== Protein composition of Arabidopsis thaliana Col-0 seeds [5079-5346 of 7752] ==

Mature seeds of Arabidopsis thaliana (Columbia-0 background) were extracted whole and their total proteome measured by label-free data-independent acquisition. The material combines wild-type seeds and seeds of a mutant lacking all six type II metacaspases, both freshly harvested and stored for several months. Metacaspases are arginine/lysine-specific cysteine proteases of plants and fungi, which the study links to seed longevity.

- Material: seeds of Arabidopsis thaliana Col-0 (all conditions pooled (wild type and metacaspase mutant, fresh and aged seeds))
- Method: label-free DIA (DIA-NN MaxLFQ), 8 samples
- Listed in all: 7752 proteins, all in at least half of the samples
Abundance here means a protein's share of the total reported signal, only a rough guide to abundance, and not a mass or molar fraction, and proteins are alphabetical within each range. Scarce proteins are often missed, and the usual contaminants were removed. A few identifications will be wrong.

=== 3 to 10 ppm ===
Abscisic-aldehyde oxidase (AAO3) [Q7G9P4]; ABC transporter B family member 26, chloroplastic (ABCB26) [Q8RY46]; ABC transporter G family member 11 (ABCG11) [Q8RXN0]; ABC transporter G family member 34 (ABCG34) [Q7PC87]; Probable ADP-ribosylation factor GTPase-activating protein AGD6 (AGD6) [Q9M354]; AT-hook motif nuclear-localized protein 2 (AHL2) [O49658]; Protein phosphatase 2C 3 (AIP1) [Q9LNW3]; AP-1 complex subunit mu-1 (AP1M1) [Q9SAC9]; Pumilio homolog 23 (APUM23) [Q9C552]; Rac-like GTP-binding protein ARAC1 (ARAC1/ARAC6) [Q38902]; ADP-ribosylation factor-like protein 2 (ARL2) [Q9ZPX1]; DNA-(apurinic or apyrimidinic site) endonuclease, chloroplastic (ARP) [P45951]; Actin-related protein 2/3 complex subunit 4 (ARPC4) [F4JUL9]; RNA-binding (RRM/RBD/RNP motifs) family protein (At1g01080) [A0A1P8APK3]; Cytochrome B561, amino-terminal protein (At1g07970) [Q9LN10]; Thioredoxin-like 1-1, chloroplastic (At1g08570) [O64654]; Uncharacterized protein At1g09290 (At1g09290) [Q7XBQ8].
Protein-protein interaction regulator family protein (At1g15200) [F4HZI7]; Uncharacterized protein At1g15400 (At1g15400) [Q9XI29]; Defective in cullin neddylation protein (At1g15860) [F4I181]; Endoglucanase 2 (At1g19940) [Q9FXI9]; Protein LAZ1 homolog 2 (At1g23070) [Q5BPZ5]; UPF0725 protein At1g23950 (At1g23950) [Q9LR97]; GYF domain-containing protein (At1g24300) [F4I982]; At1g42440/F7F22_7 (At1g42440) [Q9ASU6]; F12M16.29 (At1g53400) [Q9MAG2]; Lipase/lipooxygenase, PLAT/LH2 family protein (At1g55280) [A0A1P8AVN8]; Uncharacterized GPI-anchored protein At1g61900 (At1g61900) [Q8GUI4]; At1g64850/F13O11_15 (At1g64850) [Q9XIR0]; REF/SRPP-like protein At1g67360 (At1g67360) [Q9FYF7]; Zn-dependent exopeptidases superfamily protein (At1g67420) [A0A1P8ASJ1]; DNA glycosylase superfamily protein (At1g75230) [F4HXH4]; Alpha/beta-Hydrolases superfamily protein (At2g03140) [A0A1P8B118]; Expressed protein (At2g15270) [Q9SHU9].
Protein phosphatase 2C and cyclic nucleotide-binding/kinase domain-containing protein (At2g20050/At2g20040) [Q9SL76]; Expressed protein (At2g23940) [O82222]; Uncharacterized protein At2g24330 (At2g24330) [Q9ZQ34]; Oligoribonuclease (At2g26970) [Q9ZVE0]; LRR repeats and ubiquitin-like domain-containing protein At2g30105 (At2g30105) [P0C895]; Hydroxyacylglutathione hydrolase 2, mitochondrial (At2g31350) [Q9SID3]; Subtilisin-like protease (At2g33585) [F4IFV5]; Pre-mRNA cleavage complex 2 Pcf11-like protein (At2g36480) [F4IMY0]; Expressed protein (At2g42770) [Q9SJH9]; Expressed protein (At2g46900) [O80734]; Probable receptor-like protein kinase At2g47060 (At2g47060) [O80719]; Protein rolling protein (At2g47115) [F4IK72]; At1g01640 (At3g01790) [Q7XA68]; Threonylcarbamoyl-AMP synthase (At3g01920) [A0A1I9LM38]; tRNA (guanine(26)-N(2))-dimethyltransferase 2 (At3g02320) [Q9SRU7]; Putative metallophosphoesterase At3g03305 (At3g03305) [Q0WVZ1]; BTB/POZ domain-containing protein At3g05675 (At3g05675) [Q8RX01].
Ribosomal protein L12/ ATP-dependent Clp protease adaptor protein ClpS family protein (At3g06040) [Q9M7T1]; RNA-binding (RRM/RBD/RNP motifs) family protein (At3g07810) [F4JFN7]; Alanine--glyoxylate aminotransferase 2 homolog 3, mitochondrial (At3g08860) [Q9SR86]; Cleavage and polyadenylation specificity factor (CPSF) A subunit protein (At3g11960) [A0A1I9LTD6]; PTI1-like tyrosine-protein kinase At3g15890 (At3g15890) [Q9LSC2]; At3g16760 (At3g16760) [Q6NMH5]; ARM repeat superfamily protein (At3g17340) [F4J549]; 2-oxoglutarate (2OG) and Fe(II)-dependent oxygenase superfamily protein (At3g19000) [Q9LJ66]; Alcohol dehydrogenase transcription factor Myb/SANT-like family protein (At3g24490) [Q9LV59]; Expp1 protein (At3g44150) [Q8VZ18]; Zinc finger CCCH domain-containing protein 42 (At3g47120) [Q9SD61]; AAA-ATPase At3g50940 (At3g50940) [Q147F9]; NAD(P)-binding Rossmann-fold superfamily protein (At4g00560) [F4JHD6]; Thylakoid lumenal 16.5 kDa protein, chloroplastic (At4g02530) [O22773]; WAT1-related protein At4g08290 (At4g08290) [Q9SUF1]; Nascent polypeptide-associated complex subunit alpha-like protein 4 (At4g10480) [Q9SZY1]; Uncharacterized protein At4g12070/F16J13_140 (At4g12070) [Q94B03].
2-oxoglutarate (2OG) and Fe(II)-dependent oxygenase superfamily protein (At4g13400) [A0A1P8B5A3]; Transmembrane protein (At4g16695) [F4JMJ6]; Probable methyltransferase PMT14 (At4g18030) [Q94EJ6]; Transducin/WD40 repeat-like superfamily protein (At4g21520) [A0A1P8B4S0]; Probable caffeoyl-CoA O-methyltransferase At4g26220 (At4g26220) [Q9C5D7]; Membrane lipoprotein lipid attachment site-like protein, putative (DUF1223) (At4g27350) [O81838]; GDSL esterase/lipase At4g28780 (At4g28780) [Q9SVU5]; Large ribosomal subunit protein bL28m (At4g31460) [Q9SV23]; Dem-like protein (At4g33400) [Q9SZB7]; Probable protein phosphatase 2C 62 (At4g33500) [Q93V88]; Transmembrane protein (At5g03460) [Q9LZE0]; Iron-sulfur assembly protein IscA-like 2, mitochondrial (At5g03905) [Q8LCY2]; Uncharacterized protein (At5g04000) [F4KI39]; AT5g04550/T32M21_140 (At5g04550) [Q9LZ71]; KRR1 small subunit processome component (At5g08420) [Q9FT93]; At5g10050 (At5g10050) [Q147P9]; Probable LRR receptor-like serine/threonine-protein kinase At5g10290 (At5g10290) [C0LGT1].
At5g10830 (At5g10830) [Q9LEV6]; Tail fiber (At5g11280) [Q94AQ7]; At5g11730 (At5g11730) [Q9LYF7]; Splicing factor 3B subunit 6-like protein (At5g12190) [Q9FMP4]; Protein kinase superfamily protein (At5g14720) [Q84WU5]; Mitochondrial substrate carrier family protein (At5g15640) [Q949U9]; GPI transamidase component family protein / Gaa1-like family protein (At5g19130) [F4JZM4]; L-ascorbate oxidase (At5g21105) [F4K6Z5]; At5g48335 (At5g48335) [Q6AWV7]; At5g48680 (At5g48680) [Q52K85]; Uncharacterized protein At5g49945 (At5g49945) [Q94CC0]; Uncharacterized protein At5g50100, chloroplastic (At5g50100) [Q8W485]; Protein yippee-like At5g53940 (At5g53940) [Q9FN32]; At5g57123 (At5g57123) [Q8LCB5]; Inositol 3-kinase (At5g58730) [Q93Z01]; Uncharacterized Rho GTPase-activating protein At5g61530 (At5g61530) [Q3E875]; Autophagy-related protein 101 (ATG101) [F4K265].
ORMDL family protein (ATORM2) [F4K005]; ATP synthase subunit a, chloroplastic (atpI) [P56758]; Histone-lysine N-methyltransferase ATXR2 (ATXR2) [Q5PP37]; Serine/threonine protein phosphatase 2A 57 kDa regulatory subunit B' theta isoform (B'THETA) [Q8LF36]; Probable beta-1,3-galactosyltransferase 12 (B3GALT12) [Q66GS2]; Beta-galactosidase 17 (BGAL17) [Q93Z24]; Beta-glucosidase 42 (BGLU42) [Q9FIW4]; Mov34/MPN/PAD-1 family protein (BRCC36B) [F4JC55]; Callose synthase 2 (CALS2) [Q9SL03]; CBS domain-containing protein CBSCBSPB1 (CBSCBSPB1) [Q9FMV3]; Phosphatidate cytidylyltransferase 2 (CDS2) [O49639]; Chitin elicitor receptor kinase 1 (CERK1) [A8R7E6]; Pre-mRNA cleavage factor Im 25 kDa subunit 1 (CFIS1) [Q94AF0]; Cystathionine gamma-synthase 1, chloroplastic (CGS1) [P55217]; Basic endochitinase B (CHI-B) [P19171]; E3 ubiquitin-protein ligase CHIP (CHIP) [Q9SRS9]; CLP protease regulatory subunit CLPX1, mitochondrial (CLPX1) [Q9FK07].
Protein CHAPERONE-LIKE PROTEIN OF POR1, chloroplastic (CPP1) [Q9FN50]; 3-ketoacyl-CoA synthase 6 (CUT1) [Q9XF43]; Peptidyl-prolyl cis-trans isomerase CYP63 (CYP63) [Q9LY75]; Peptidyl-prolyl cis-trans isomerase CYP65 (CYP65) [Q9FJX0]; Cytochrome P450 72A14 (CYP72A14) [Q9LUC6]; Cytochrome P450 (CYP72A7) [Q9LUD3]; Cytochrome P450 81D11 (CYP81D11) [Q9LHA1]; Cytochrome P450, family 81, subfamily K, polypeptide 1 (CYP81K1) [Q9LXB3]; Cytochrome b5 isoform B (CYTB5-B) [O48845]; aspartyl aminopeptidase (DAP2) [Q9LZ26]; mRNA-decapping enzyme subunit 2 (DCP2) [Q8GW31]; Protease Do-like 9 (DEGP9) [Q9FL12]; Derlin-2.1 (DER2.1) [Q8VZ96]; Dirigent protein 15 (DIR15) [F4JUF8]; AT4g39960/T5J17_130 (DJA5) [Q940V1]; At1g72040 (DNK) [Q501D4]; Ethylene-insensitive protein 2 (EIN2) [Q9S814].
Dehydrin ERD14 (ERD14) [P42763]; PX domain-containing protein EREX (EREX) [Q9LSB9]; Protein EXECUTER 1, chloroplastic (EX1) [Q93YW0]; Protein EXORDIUM-like 1 (EXL1) [Q9C6E4]; At3g57000 (F24I3.80) [Q9M1J8]; Peptidyl-prolyl cis-trans isomerase FKBP17-2, chloroplastic (FKBP17-2) [Q9LDY5]; Peptidyl-prolyl cis-trans isomerase FKBP65 (FKBP65) [Q9FJL3]; Probable inactive ATP-dependent zinc metalloprotease FTSHI 4, chloroplastic (FTSHI4) [F4KF14]; Cell division protein FtsZ homolog 2-2, chloroplastic (FTSZ2-2) [Q9LXJ0]; Polygalacturonate 4-alpha-galacturonosyltransferase (GAUT1) [Q9LE59]; Probable galacturonosyltransferase 7 (GAUT7) [Q9ZVI7]; Golgin candidate 2 (GC2) [B0F9L7]; Glucosamine 6-phosphate N-acetyltransferase (GNA1) [Q9LFU9]; Glutathione S-transferase L2, chloroplastic (GSTL2) [Q9M2W2]; Glutathione S-transferase U18 (GSTU18) [Q9FUS9]; Glutathione S-transferase U27 (GSTU27) [Q9LZG7]; Histone acetyltransferase of the MYST family 1 (HAM1) [Q9FLF7].
Translation elongation factor EF1A/initiation factor IF2gamma family protein (HBS1) [A0A1P8BFE6]; Beta-hexosaminidase 2 (HEXO2) [Q9SYK0]; DExH-box ATP-dependent RNA helicase DExH6 (HVT1) [F4INY4]; Zinc finger (C3HC4-type RING finger) family protein (IAP1) [F4ICB5]; Probable isoprenylcysteine alpha-carbonyl methylesterase ICMEL2 (ICMEL2) [Q1PET6]; Alkaline/neutral invertase A, mitochondrial (INVA) [Q9FXA8]; Ent-kaurenoic acid oxidase 1 (KAO1) [O23051]; Vacuole membrane protein KMS1 (KMS1) [Q5XF36]; Chlorophyll a-b binding protein 3, chloroplastic (LHCB3) [Q9S7M0]; Immunoglobulin (LOT) [A0A1P8ASX9]; Thiol-disulfide oxidoreductase LTO1 (LTO1) [Q8L540]; Transcriptional corepressor LEUNIG_HOMOLOG (LUH) [O48847]; LysM domain-containing GPI-anchored protein 3 (LYM3) [Q6NPN4]; 65-kDa microtubule-associated protein 1 (MAP65-1) [Q9FLP0]; Mediator of RNA polymerase II transcription subunit 23 (MED23) [F4I4P3]; At5g37070 (MJG14.7) [Q9FHW0]; C5orf35 (MKD15.6) [Q8RUI8].
Eukaryotic aspartyl protease family protein (MMG4.12) [F4K4L3]; At5g53620 (MNC6.16) [Q93XY1]; Protein MOS2 (MOS2) [Q9C801]; Eukaryotic aspartyl protease family protein (MRN17.8) [Q0WRU5]; Magnesium transporter MRS2-11, chloroplastic (MRS2-11) [Q058N4]; Monosaccharide-sensing protein 1 (MSSP1) [Q96290]; At1g62110 (MTERF31) [Q8GY68]; Metal tolerance protein C4 (MTPC4) [Q8H1G3]; UDP-arabinose 4-epimerase 1 (MUR4) [Q9SA77]; AT5G51080 protein (MWD22.2) [B9DH76]; HAD superfamily, subfamily IIIB acid phosphatase (MWD22.21) [A0A1P8BGV2]; AT5g22320/MWD9_11 (MWD9.11) [Q9FMS0]; non-specific serine/threonine protein kinase (MYH9.10) [F4KFD4]; NDR1/HIN1-like protein 2 (NHL2) [Q9SRN1]; Sodium/hydrogen exchanger 2 (NHX2/NHX1) [Q56XP4]; RNA-binding NOB1-like protein (NOB1) [Q9FLL1]; Protein NPGR2 (NPGR2) [Q66GN3].
Novel plant SNARE 12 (NPSN12) [Q9LNH6]; DNA-directed RNA polymerases II, IV and V subunit 12 (NRPB12) [Q9FLM8]; DNA-directed RNA polymerase III subunit 2 (NRPC2) [F4KD38]; Nudix hydrolase 16, mitochondrial (NUDT16) [Q9LHK1]; Nuclear pore complex protein NUP58 (NUP58) [Q8RWH9]; Mitochondrial intermediate peptidase, mitochondrial (OCT1) [F4KDA5]; Methionine--tRNA ligase, chloroplastic/mitochondrial (OVA1) [Q9M2T9]; Protein PECTIC ARABINOGALACTAN SYNTHESIS-RELATED (PAGR) [Q9LIN9]; Polyamine oxidase 2 (PAO2) [Q9SKX5]; Probable serine/threonine-protein kinase PBL19 (PBL19) [Q9LTC0]; Phospholipid:diacylglycerol acyltransferase 1 (PDAT1) [Q9FNA9]; Methionyl-tRNA formyltransferase, mitochondrial (PDE194) [Q9C712]; Expressed protein (PDE331) [Q9ZU48]; Homeobox-leucine zipper protein PROTODERMAL FACTOR 2 (PDF2) [Q93V99]; 15-cis-phytoene desaturase, chloroplastic/chromoplastic (PDS) [Q07356]; Sister chromatid cohesion protein PDS5 homolog D (PDS5D) [A8MRD9]; Peroxidase 42 (PER42) [Q9SB81].
Peroxidase 55 (PER55) [Q96509]; Protein PEROXIN-4 (PEX4) [Q8LGF7]; Prefoldin subunit 5 (PFD5) [P57742]; Probable 6-phosphogluconolactonase 2 (PGL2) [Q8LG70]; Phytochrome D (PHYD) [P42497]; CHD3-type chromatin-remodeling factor PICKLE (PKL) [Q9S775]; Phospholipase D gamma 1 (PLDGAMMA1) [Q9T053]; Potassium transporter 3 (POT3) [Q9FE38]; Soluble inorganic pyrophosphatase 3 (PPA3) [O82793]; Formyltetrahydrofolate deformylase 1, mitochondrial (PURU1) [Q93YQ3]; Vesicle-associated protein 4-1 (PVA41) [Q1ECE0]; RAF-like serine/threonine-protein kinase 20 (RAF20) [Q9SAJ2]; non-specific serine/threonine protein kinase (RAF28) [Q9M085]; Retinoblastoma-related protein 1 (RBR1) [Q9LKZ3]; Probable cysteine protease RD19C (RD19C) [Q9SUL1]; DEAD-box ATP-dependent RNA helicase 40 (RH40) [Q9SQV1]; Tyrosine-protein phosphatase RLPH2 (RLPH2) [Q9SR62].
Large ribosomal subunit protein P2x (RPP2C) [Q9LH85]; Small ribosomal subunit protein uS8my (RPS15AE) [Q9M0E0]; Exosome complex component RRP45B (RRP45B) [Q9M209]; Reticulon-like protein B16 (RTNLB16) [Q8GYH6]; Protein root UVB sensitive 1, chloroplastic (RUS1) [Q7X6P3]; Protein root UVB sensitive 6 (RUS6) [Q93YU2]; Glycine-rich RNA-binding protein RZ1B (RZ1B) [O22703]; Phosphatidylinositol-3-phosphatase SAC1 (SAC1) [Q7XZU3]; Serine carboxypeptidase-like 27 (SCPL27) [Q9SFB5]; F-box protein SKIP22 (SKIP22) [Q9ZUB8]; E3 ubiquitin-protein ligase SPL2 (SPL2) [Q9SYH3]; Signal peptide peptidase-like 3 (SPPL3) [Q4V3B8]; Signal peptide peptidase-like 4 (SPPL4) [Q0WMJ8]; Probable sucrose-phosphate synthase 2 (SPS2) [Q9FY54]; Squalene epoxidase 6 (SQE6) [O65402]; Protein STRUBBELIG-RECEPTOR FAMILY 7 (SRF7) [Q9LUL4]; Pre-mRNA splicing factor SR-like 1 (SRL1) [Q8RWB1].
Sugar transport protein 1 (STP1) [P23586]; SUPPRESSOR OF ABI3-5 (SUA) [F4JCU0]; SUN domain-containing protein 2 (SUN2) [Q9SG79]; Protein SUO (SUO) [F4JCS8]; Histone-lysine N-methyltransferase, H3 lysine-9 specific SUVH1 (SUVH1) [Q9FF80]; Protein SWEETIE (SWEETIE) [F4HRS2]; SWI/SNF complex subunit SWI3A (SWI3A) [Q8W475]; SWI/SNF complex subunit SWI3B (SWI3B) [Q84JG2]; Syntaxin-42 (SYP42) [Q9SWH4]; Synaptotagmin-4 (SYT4) [A0JJX5]; At3g08910 (T16O11.15) [Q9SR91]; Transcription initiation factor TFIID subunit 5 (TAF5) [Q6S7B0]; Symplekin (TANG1) [F4HSZ1]; Protein TIC 40, chloroplastic (TIC40) [Q9FMD5]; Translocase of chloroplast 132, chloroplastic (TOC132) [Q9SLF3]; Probable alpha,alpha-trehalose-phosphate synthase [UDP-forming] 10 (TPS10) [O80738]; tRNase Z TRZ2, chloroplastic (TRZ2) [Q8L633].
Ubiquitin carboxyl-terminal hydrolase 18 (UBP18) [Q67XW5]; Oligouridylate-binding protein 1A (UBP1A) [Q9SYG4]; Ubiquitin carboxyl-terminal hydrolase 5 (UBP5) [O22207]; AT1G29120 protein (UP9) [C0Z2A9]; Regulator of nonsense transcripts UPF3 (UPF3) [Q9FVW4]; E3 ubiquitin-protein ligase UPL6 (UPL6) [Q8RWB8]; BURP domain protein USPL1 (USPL1) [Q9XI99]; Vacuolar iron transporter 1 (VIT1) [Q9ZUA5]; Protein WVD2-like 5 (WDL5) [Q94C48]; Ribosome biogenesis protein WDR12 homolog (WDR12) [Q9LF27]; Endoribonuclease YBEY, chloroplastic (YBEY) [Q8L5Z4]; YlmG homolog protein 1-1, chloroplastic (YLMG1-1) [Q9SRS3]; Zinc finger CCCH domain-containing protein 33 (ZFN1) [Q8GXX7].